# R4GH93 (Metastasin) in Gallus gallus

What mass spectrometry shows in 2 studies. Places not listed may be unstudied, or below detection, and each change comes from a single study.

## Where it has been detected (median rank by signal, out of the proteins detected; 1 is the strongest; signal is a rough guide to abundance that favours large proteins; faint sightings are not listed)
* chondrogenic micromass culture  rank 1800 of 5900 (1 study)

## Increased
* day 15 vs day 1 of chondrogenic culture [chondrogenic micromass cultures from chicken embryonic limb bud chondroprogenitor cells]: 2.4-fold (n=3)

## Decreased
* day 6 vs day 1 of chondrogenic culture [chondrogenic micromass cultures from chicken embryonic limb bud chondroprogenitor cells]: 1.7-fold (n=3)

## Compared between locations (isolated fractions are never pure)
* migrasomes (collagen) vs cell body [Gallus gallus embryo cells]: 3.1-fold lower (n=3)
* migrasomes (trypsin) vs cell body [Gallus gallus embryo cells]: 3.9-fold lower (n=2)